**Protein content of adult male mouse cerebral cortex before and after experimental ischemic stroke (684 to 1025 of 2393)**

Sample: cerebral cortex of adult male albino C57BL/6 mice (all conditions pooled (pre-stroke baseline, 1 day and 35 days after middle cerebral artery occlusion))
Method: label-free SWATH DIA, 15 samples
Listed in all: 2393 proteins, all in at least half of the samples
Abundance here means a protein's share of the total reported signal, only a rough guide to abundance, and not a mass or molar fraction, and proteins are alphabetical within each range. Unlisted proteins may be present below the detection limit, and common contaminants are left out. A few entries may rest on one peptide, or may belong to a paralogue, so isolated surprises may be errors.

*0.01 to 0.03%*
symbol	accession	protein_name
Abhd12	Q99LR1	Lysophosphatidylserine lipase ABHD12
Abhd16a	Q9Z1Q2	Phosphatidylserine lipase ABHD16A
Acad9	Q8JZN5	Complex I assembly factor ACAD9, mitochondrial
Acat2	Q8CAY6	Acetyl-CoA acetyltransferase, cytosolic
Acsf2	Q8VCW8	Medium-chain acyl-CoA ligase ACSF2, mitochondrial
Actr1a	P61164	Alpha-centractin
Actr3b	Q641P0	Actin-related protein 3B
Adam22	Q9R1V6	Disintegrin and metalloproteinase domain-containing protein 22
Add3	Q9QYB5	Gamma-adducin
Adgrl1	Q80TR1	Adhesion G protein-coupled receptor L1
Afg3l2	Q8JZQ2	Mitochondrial inner membrane m-AAA protease component AFG3L2
Agap3	Q8VHH5	Arf-GAP with GTPase, ANK repeat and PH domain-containing protein 3
Agk	Q9ESW4	Acylglycerol kinase, mitochondrial
Ak3	Q9WTP7	GTP:AMP phosphotransferase AK3, mitochondrial
Aldh9a1	Q9JLJ2	4-trimethylaminobutyraldehyde dehydrogenase
Ank3	G5E8K5	Ankyrin-3
Anp32a	O35381	Acidic leucine-rich nuclear phosphoprotein 32 family member A
Anxa2	P07356	Annexin A2
Ap1g1	P22892	AP-1 complex subunit gamma-1
Ap2s1	P62743	AP-2 complex subunit sigma
Ap3m2	Q8R2R9	AP-3 complex subunit mu-2
Apoo	Q9DCZ4	MICOS complex subunit Mic26
Aprt	P08030	Adenine phosphoribosyltransferase
Arfgap1	Q9EPJ9	ADP-ribosylation factor GTPase-activating protein 1
Arhgef2	Q60875	Rho guanine nucleotide exchange factor 2
Armc8	Q9DBR3	Armadillo repeat-containing protein 8
Arpc5	Q9CPW4	Actin-related protein 2/3 complex subunit 5
Arrb1	Q8BWG8	Beta-arrestin-1
Asah1	Q9WV54	Acid ceramidase
Ass1	P16460	Argininosuccinate synthase
Atic	Q9CWJ9	Bifunctional purine biosynthesis protein ATIC
Atl1	Q8BH66	Atlastin-1
Atp1b3	P97370	Sodium/potassium-transporting ATPase subunit beta-3
Atp5mk	Q78IK2	ATP synthase F(0) complex subunit k, mitochondrial
Atp6v1f	Q9D1K2	V-type proton ATPase subunit F
Atp6v1g2	Q9WTT4	V-type proton ATPase subunit G 2
Atxn10	P28658	Ataxin-10
Blmh	Q8R016	Bleomycin hydrolase
Bphl	Q8R164	Serine hydrolase BPHL
Bpnt1	Q9Z0S1	3'(2'),5'-bisphosphate nucleotidase 1
Bsn	O88737	Protein bassoon
C1qbp	O35658	Complement component 1 Q subcomponent-binding protein, mitochondrial
C2cd2l	Q80X80	Phospholipid transfer protein C2CD2L
Caprin1	Q60865	Caprin-1
Cd47	Q61735	Leukocyte surface antigen CD47
Cdh13	Q9WTR5	Cadherin-13
Cdipt	Q8VDP6	CDP-diacylglycerol--inositol 3-phosphatidyltransferase
Cds2	Q99L43	Phosphatidate cytidylyltransferase 2
Chchd3	Q9CRB9	MICOS complex subunit Mic19
Cldn11	Q60771	Claudin-11
Cmas	Q99KK2	N-acylneuraminate cytidylyltransferase
Cntnap2	Q9CPW0	Contactin-associated protein-like 2
Cops4	O88544	COP9 signalosome complex subunit 4
Cox6b1	P56391	Cytochrome c oxidase subunit 6B1
Crip2	Q9DCT8	Cysteine-rich protein 2
Ctnnd2	O35927	Catenin delta-2
Cul3	Q9JLV5	Cullin-3
Cyb5b	Q9CQX2	Cytochrome b5 type B
Cyb5r3	Q9DCN2	NADH-cytochrome b5 reductase 3
Cyfip1	Q7TMB8	Cytoplasmic FMR1-interacting protein 1
Cyp46a1	Q9WVK8	Cholesterol 24-hydroxylase
Cyria	Q8BHZ0	CYFIP-related Rac1 interactor A
Cyth2	P63034	Cytohesin-2
Dctn4	Q8CBY8	Dynactin subunit 4
Ddx1	Q91VR5	ATP-dependent RNA helicase DDX1
Ddx5	Q61656	Probable ATP-dependent RNA helicase DDX5
Ddx6	P54823	Probable ATP-dependent RNA helicase DDX6
Decr1	Q9CQ62	2,4-dienoyl-CoA reductase [(3E)-enoyl-CoA-producing], mitochondrial
Dhx9	O70133	ATP-dependent RNA helicase A
Dmxl2	Q8BPN8	DmX-like protein 2
Dnaja1	P63037	DnaJ homolog subfamily A member 1
Dnajc7	Q9QYI3	DnaJ homolog subfamily C member 7
Dnpep	Q9Z2W0	Aspartyl aminopeptidase
Dync1i1	O88485	Cytoplasmic dynein 1 intermediate chain 1
Dync1li1	Q8R1Q8	Cytoplasmic dynein 1 light intermediate chain 1
Eci1	P42125	Enoyl-CoA delta isomerase 1, mitochondrial
Eef1b	O70251	Elongation factor 1-beta
Ehd3	Q9QXY6	EH domain-containing protein 3
Eif2s1	Q6ZWX6	Eukaryotic translation initiation factor 2 subunit 1
Eif3a	P23116	Eukaryotic translation initiation factor 3 subunit A
Eif3f	Q9DCH4	Eukaryotic translation initiation factor 3 subunit F
Eif4a1	P60843	Eukaryotic initiation factor 4A-I
Eif4a2	P10630	Eukaryotic initiation factor 4A-II
Endod1	Q8C522	Endonuclease domain-containing 1 protein
Epdr1	Q99M71	Mammalian ependymin-related protein 1
Eps15l1	Q60902	Epidermal growth factor receptor substrate 15-like 1
Erc2	Q6PH08	ERC protein 2
Erlin2	Q8BFZ9	Erlin-2
Etfdh	Q921G7	Electron transfer flavoprotein-ubiquinone oxidoreductase, mitochondrial
Farp1	F8VPU2	FERM, ARHGEF and pleckstrin domain-containing protein 1
Farsb	Q9WUA2	Phenylalanine--tRNA ligase beta subunit
Fasn	P19096	Fatty acid synthase
Fbxl16	A2RT62	F-box/LRR-repeat protein 16
Fbxo2	Q80UW2	F-box only protein 2
G6pdx	Q00612	Glucose-6-phosphate 1-dehydrogenase X
Gabrb2	P63137	Gamma-aminobutyric acid receptor subunit beta-2
Ganab	Q8BHN3	Neutral alpha-glucosidase AB
Gars1	Q9CZD3	Glycine--tRNA ligase
Gdap1	O88741	Ganglioside-induced differentiation-associated protein 1
Get3	O54984	ATPase GET3
Gk	Q64516	Glycerol kinase
Gmfb	Q9CQI3	Glia maturation factor beta
Gmps	Q3THK7	GMP synthase [glutamine-hydrolyzing]
Gna11	P21278	Guanine nucleotide-binding protein subunit alpha-11
Gnb5	P62881	Guanine nucleotide-binding protein subunit beta-5
Gpd1l	Q3ULJ0	Glycerol-3-phosphate dehydrogenase 1-like protein
Gphn	Q8BUV3	Gephyrin
Gpr158	Q8C419	Metabotropic glycine receptor
Grb2	Q60631	Growth factor receptor-bound protein 2
Grm2	Q14BI2	Metabotropic glutamate receptor 2
Grm3	Q9QYS2	Metabotropic glutamate receptor 3
Gsk3a	Q2NL51	Glycogen synthase kinase-3 alpha
Gsk3b	Q9WV60	Glycogen synthase kinase-3 beta
Hadh	Q61425	Hydroxyacyl-coenzyme A dehydrogenase, mitochondrial
Hagh	Q99KB8	Hydroxyacylglutathione hydrolase, mitochondrial
Hapln1	Q9QUP5	Hyaluronan and proteoglycan link protein 1
Hdhd2	Q3UGR5	Haloacid dehalogenase-like hydrolase domain-containing protein 2
Hebp1	Q9R257	Heme-binding protein 1
Hibch	Q8QZS1	3-hydroxyisobutyryl-CoA hydrolase, mitochondrial
Hint1	P70349	Adenosine 5'-monophosphoramidase HINT1
Hmgb1	P63158	High mobility group protein B1
Hnrnpa0	Q9CX86	Heterogeneous nuclear ribonucleoprotein A0
Hnrnpab	Q99020	Heterogeneous nuclear ribonucleoprotein A/B
Hnrnph2	P70333	Heterogeneous nuclear ribonucleoprotein H2
Hp1bp3	Q3TEA8	Heterochromatin protein 1-binding protein 3
Hpca	P84075	Neuron-specific calcium-binding protein hippocalcin
Hras	Q61411	GTPase HRas
Hsd17b4	P51660	Peroxisomal multifunctional enzyme type 2
Iars2	Q8BIJ6	Isoleucine--tRNA ligase, mitochondrial
Ilf2	Q9CXY6	Interleukin enhancer-binding factor 2
Ipo5	Q8BKC5	Importin-5
Ipo7	Q9EPL8	Importin-7
Iqsec1	Q8R0S2	IQ motif and SEC7 domain-containing protein 1
Isyna1	Q9JHU9	Inositol-3-phosphate synthase 1
Ivd	Q9JHI5	Isovaleryl-CoA dehydrogenase, mitochondrial
Kbtbd11	Q8BNW9	Kelch repeat and BTB domain-containing protein 11
Kcnab2	P62482	Voltage-gated potassium channel subunit beta-2
Kctd12	Q6WVG3	BTB/POZ domain-containing protein KCTD12
Kctd16	Q5DTY9	BTB/POZ domain-containing protein KCTD16
Khsrp	Q3U0V1	Far upstream element-binding protein 2
Kif21a	Q9QXL2	Kinesin-like protein KIF21A
Kif2a	P28740	Kinesin-like protein KIF2A
Klc1	O88447	Kinesin light chain 1
L1cam	P11627	Neural cell adhesion molecule L1
Lancl1	O89112	Glutathione S-transferase LANCL1
Lap3	Q9CPY7	Cytosol aminopeptidase
Lmna	P48678	Prelamin-A/C
Lmnb2	P21619	Lamin-B2
Lrpprc	Q6PB66	Leucine-rich PPR motif-containing protein, mitochondrial
Lrrc47	Q505F5	Leucine-rich repeat-containing protein 47
Lrrc57	Q9D1G5	Leucine-rich repeat-containing protein 57
Lxn	P70202	Latexin
Ly6h	Q9WUC3	Lymphocyte antigen 6H
Madd	Q80U28	MAP kinase-activating death domain protein
Maob	Q8BW75	Amine oxidase [flavin-containing] B
Map4	P27546	Microtubule-associated protein 4
Mapk3	Q63844	Mitogen-activated protein kinase 3
Marcks	P26645	Myristoylated alanine-rich C-kinase substrate
Mat2a	Q3THS6	S-adenosylmethionine synthase isoform type-2
Me3	Q8BMF3	NADP-dependent malic enzyme, mitochondrial
Mpi	Q924M7	Mannose-6-phosphate isomerase
Mpst	Q99J99	3-mercaptopyruvate sulfurtransferase
Mtco1	P00397	Cytochrome c oxidase subunit 1
Mtdh	Q80WJ7	Protein LYRIC
Mthfd1	Q922D8	C-1-tetrahydrofolate synthase, cytoplasmic
Mtnd5	P03921	NADH-ubiquinone oxidoreductase chain 5
Mtx2	O88441	Metaxin-2
Myh9	Q8VDD5	Myosin-9
Naca	P70670	Nascent polypeptide-associated complex subunit alpha, muscle-specific form
Nap1l1	P28656	Nucleosome assembly protein 1-like 1
Nap1l4	Q78ZA7	Nucleosome assembly protein 1-like 4
Naxd	Q9CZ42	ATP-dependent (S)-NAD(P)H-hydrate dehydratase
Naxe	Q8K4Z3	NAD(P)H-hydrate epimerase
Ncald	Q91X97	Neurocalcin-delta
Ncan	P55066	Neurocan core protein
Nckipsd	Q9ESJ4	NCK-interacting protein with SH3 domain
Ndufa12	Q7TMF3	NADH dehydrogenase [ubiquinone] 1 alpha subcomplex subunit 12
Ndufa2	Q9CQ75	NADH dehydrogenase [ubiquinone] 1 alpha subcomplex subunit 2
Ndufa4	Q62425	Cytochrome c oxidase subunit NDUFA4
Ndufa6	Q9CQZ5	NADH dehydrogenase [ubiquinone] 1 alpha subcomplex subunit 6
Ndufa8	Q9DCJ5	NADH dehydrogenase [ubiquinone] 1 alpha subcomplex subunit 8
Ndufb3	Q9CQZ6	NADH dehydrogenase [ubiquinone] 1 beta subcomplex subunit 3
Ndufb5	Q9CQH3	NADH dehydrogenase [ubiquinone] 1 beta subcomplex subunit 5, mitochondrial
Ndufb9	Q9CQJ8	NADH dehydrogenase [ubiquinone] 1 beta subcomplex subunit 9
Ndufc2	Q9CQ54	NADH dehydrogenase [ubiquinone] 1 subunit C2
Nnt	Q61941	NAD(P) transhydrogenase, mitochondrial
Npm1	Q61937	Nucleophosmin
Nptxr	Q99J85	Neuronal pentraxin receptor
Nrxn3	Q6P9K9	Neurexin-3
Nudc	O35685	Nuclear migration protein nudC
Nudt3	Q9JI46	Diphosphoinositol polyphosphate phosphohydrolase 1
Ola1	Q9CZ30	Obg-like ATPase 1
Osbpl1a	Q91XL9	Oxysterol-binding protein-related protein 1
Pa2g4	P50580	Proliferation-associated protein 2G4
Pacs1	Q8K212	Phosphofurin acidic cluster sorting protein 1
Paics	Q9DCL9	Bifunctional phosphoribosylaminoimidazole carboxylase/phosphoribosylaminoimidazole succinocarboxamide synthetase
Pals2	Q9JLB0	Protein PALS2
Pck2	Q8BH04	Phosphoenolpyruvate carboxykinase [GTP], mitochondrial
Pclo	Q9QYX7	Protein piccolo
Pcyox1	Q9CQF9	Prenylcysteine oxidase 1
Pdcd6ip	Q9WU78	Programmed cell death 6-interacting protein
Pdia4	P08003	Protein disulfide-isomerase A4
Pgd	Q9DCD0	6-phosphogluconate dehydrogenase, decarboxylating
Pgp	Q8CHP8	Glycerol-3-phosphate phosphatase
Phyhipl	Q8BGT8	Phytanoyl-CoA hydroxylase-interacting protein-like
Pi4ka	E9Q3L2	Phosphatidylinositol 4-kinase alpha
Picalm	Q7M6Y3	Phosphatidylinositol-binding clathrin assembly protein
Pin1	Q9QUR7	Peptidyl-prolyl cis-trans isomerase NIMA-interacting 1
Pip4k2b	Q80XI4	Phosphatidylinositol 5-phosphate 4-kinase type-2 beta
Plpbp	Q9Z2Y8	Pyridoxal phosphate homeostasis protein
Pls3	Q99K51	Plastin-3
Por	P37040	NADPH--cytochrome P450 reductase
Ppib	P24369	Peptidyl-prolyl cis-trans isomerase B
Ppm1e	Q80TL0	Protein phosphatase 1E
Ppm1h	Q3UYC0	Protein phosphatase 1H
Ppme1	Q8BVQ5	Protein phosphatase methylesterase 1
Ppp1ca	P62137	Serine/threonine-protein phosphatase PP1-alpha catalytic subunit
Ppp1cb	P62141	Serine/threonine-protein phosphatase PP1-beta catalytic subunit
Ppp1r9b	Q6R891	Neurabin-2
Ppp2r2a	Q6P1F6	Serine/threonine-protein phosphatase 2A 55 kDa regulatory subunit B alpha isoform
Ppp2r5e	Q61151	Serine/threonine-protein phosphatase 2A 56 kDa regulatory subunit epsilon isoform
Ppp5c	Q60676	Serine/threonine-protein phosphatase 5
Prep	Q9QUR6	Prolyl endopeptidase
Prkca	P20444	Protein kinase C alpha type
Prkce	P16054	Protein kinase C epsilon type
Prnp	P04925	Major prion protein
Prps1	Q9D7G0	Ribose-phosphate pyrophosphokinase 1
Prrt3	Q6PE13	Proline-rich transmembrane protein 3
Prxl2a	Q9CYH2	Peroxiredoxin-like 2A
Psma2	P49722	Proteasome subunit alpha type-2
Psma5	Q9Z2U1	Proteasome subunit alpha type-5
Psmb7	P70195	Proteasome subunit beta type-7
Psmc1	P62192	26S proteasome regulatory subunit 4
Psmc2	P46471	26S proteasome regulatory subunit 7
Psmc5	P62196	26S proteasome regulatory subunit 8
Psmc6	P62334	26S proteasome regulatory subunit 10B
Psmd1	Q3TXS7	26S proteasome non-ATPase regulatory subunit 1
Psmd2	Q8VDM4	26S proteasome non-ATPase regulatory subunit 2
Psmd5	Q8BJY1	26S proteasome non-ATPase regulatory subunit 5
Ptk2b	Q9QVP9	Protein-tyrosine kinase 2-beta
Ptpn1	P35821	Tyrosine-protein phosphatase non-receptor type 1
Qrich2	Q3V2A7	Glutamine-rich protein 2
Rab10	P61027	Ras-related protein Rab-10
Rab21	P35282	Ras-related protein Rab-21
Rab35	Q6PHN9	Ras-related protein Rab-35
Rab3gap2	Q8BMG7	Rab3 GTPase-activating protein non-catalytic subunit
Rab5b	P61021	Ras-related protein Rab-5B
Rab5c	P35278	Ras-related protein Rab-5C
Rab6a	P35279	Ras-related protein Rab-6A
Rad23b	P54728	UV excision repair protein RAD23 homolog B
Ranbp1	P34022	Ran-specific GTPase-activating protein
Rap2b	P61226	Ras-related protein Rap-2b
Rars1	Q9D0I9	Arginine--tRNA ligase, cytoplasmic
Relch	Q148V7	RAB11-binding protein RELCH
Rgs14	P97492	Regulator of G-protein signaling 14
Rida	P52760	2-iminobutanoate/2-iminopropanoate deaminase
Rmdn3	Q3UJU9	Regulator of microtubule dynamics protein 3
Rnpep	Q8VCT3	Aminopeptidase B
Rogdi	Q3TDK6	Protein rogdi homolog
Rpl10	Q6ZWV3	Large ribosomal subunit protein uL16
Rpl11	Q9CXW4	Large ribosomal subunit protein uL5
Rpl14	Q9CR57	Large ribosomal subunit protein eL14
Rpl22	P67984	Large ribosomal subunit protein eL22
Rpl24	Q8BP67	Large ribosomal subunit protein eL24
Rpl27	P61358	Large ribosomal subunit protein eL27
Rpl3	P27659	Large ribosomal subunit protein uL3
Rpl30	P62889	Large ribosomal subunit protein eL30
Rpl31	P62900	Large ribosomal subunit protein eL31
Rpl7	P14148	Large ribosomal subunit protein uL30
Rpl7a	P12970	Large ribosomal subunit protein eL8
Rpl9	P51410	Large ribosomal subunit protein uL6
Rpn2	Q9DBG6	Dolichyl-diphosphooligosaccharide--protein glycosyltransferase subunit 2
Rps10	P63325	Small ribosomal subunit protein eS10
Rps11	P62281	Small ribosomal subunit protein uS17
Rps14	P62264	Small ribosomal subunit protein uS11
Rps23	P62267	Small ribosomal subunit protein uS12
Rps24	P62849	Small ribosomal subunit protein eS24
Rps25	P62852	Small ribosomal subunit protein eS25
Rps9	Q6ZWN5	Small ribosomal subunit protein uS4
Rragb	Q6NTA4	Ras-related GTP-binding protein B
Rtcb	Q99LF4	RNA-splicing ligase RtcB homolog
RTRAF	Q9CQE8	RNA transcription, translation and transport factor protein
Rufy3	Q9D394	Protein RUFY3
Sacm1l	Q9EP69	Phosphatidylinositol-3-phosphatase SAC1
Scai	Q8C8N2	Protein SCAI
Scamp1	Q8K021	Secretory carrier-associated membrane protein 1
Sec14l2	Q99J08	SEC14-like protein 2
Septin2	P42208	Septin-2
Serpinb6	Q60854	Serpin B6
Set	Q9EQU5	Protein SET
Sfpq	Q8VIJ6	Splicing factor, proline- and glutamine-rich
Sfxn3	Q91V61	Sideroflexin-3
Shank2	Q80Z38	SH3 and multiple ankyrin repeat domains protein 2
Shank3	Q4ACU6	SH3 and multiple ankyrin repeat domains protein 3
Slc1a4	O35874	Neutral amino acid transporter A
Slc25a1	Q8JZU2	Tricarboxylate transport protein, mitochondrial
Slc25a27	Q9D6D0	Mitochondrial uncoupling protein 4
Slc27a4	Q91VE0	Long-chain fatty acid transport protein 4
Slc30a3	P97441	Probable proton-coupled zinc antiporter SLC30A3
Slc4a10	Q5DTL9	Sodium-driven chloride bicarbonate exchanger
Slc6a17	Q8BJI1	Sodium-dependent neutral amino acid transporter SLC6A17
Smap1	Q91VZ6	Stromal membrane-associated protein 1
Snap47	Q8R570	Synaptosomal-associated protein 47
Snd1	Q78PY7	Staphylococcal nuclease domain-containing protein 1
Snx27	Q3UHD6	Sorting nexin-27
Spag9	Q58A65	C-Jun-amino-terminal kinase-interacting protein 4
Sri	Q6P069	Sorcin
Srr	Q9QZX7	Serine racemase
Stmn1	P54227	Stathmin
Strn	O55106	Striatin
Stx12	Q9ER00	Syntaxin-12
Stxbp5l	Q5DQR4	Syntaxin-binding protein 5-like
Syngr3	Q8R191	Synaptogyrin-3
Tecpr1	Q80VP0	Tectonin beta-propeller repeat-containing protein 1
Tecr	Q9CY27	Very-long-chain enoyl-CoA reductase
Thop1	Q8C1A5	Thimet oligopeptidase
Tln2	Q71LX4	Talin-2
Tmem30a	Q8VEK0	Cell cycle control protein 50A
Tmem65	Q4VAE3	Transmembrane protein 65
Tmx4	Q8C0L0	Thioredoxin-related transmembrane protein 4
Tollip	Q9QZ06	Toll-interacting protein
Tomm22	Q9CPQ3	Mitochondrial import receptor subunit TOM22 homolog
Tpm1	P58771	Tropomyosin alpha-1 chain
Tpt1	P63028	Translationally-controlled tumor protein
Trap1	Q9CQN1	Heat shock protein 75 kDa, mitochondrial
Trim28	Q62318	Transcription intermediary factor 1-beta
Trim3	Q9R1R2	Tripartite motif-containing protein 3
Tspan7	Q62283	Tetraspanin-7
Ttc7b	E9Q6P5	Tetratricopeptide repeat protein 7B
Ube2d3	P61079	Ubiquitin-conjugating enzyme E2 D3
Ube2m	P61082	NEDD8-conjugating enzyme Ubc12
Uggt1	Q6P5E4	UDP-glucose:glycoprotein glucosyltransferase 1
Ugp2	Q91ZJ5	UTP--glucose-1-phosphate uridylyltransferase
Vamp1	Q62442	Vesicle-associated membrane protein 1
Vat1l	Q80TB8	Synaptic vesicle membrane protein VAT-1 homolog-like
Vcl	Q64727	Vinculin
Vps26b	Q8C0E2	Vacuolar protein sorting-associated protein 26B
Vps45	P97390	Vacuolar protein sorting-associated protein 45
Wars1	P32921	Tryptophan--tRNA ligase, cytoplasmic
Wdr37	Q8CBE3	WD repeat-containing protein 37
Xpo7	Q9EPK7	Exportin-7
Ykt6	Q9CQW1	Synaptobrevin homolog YKT6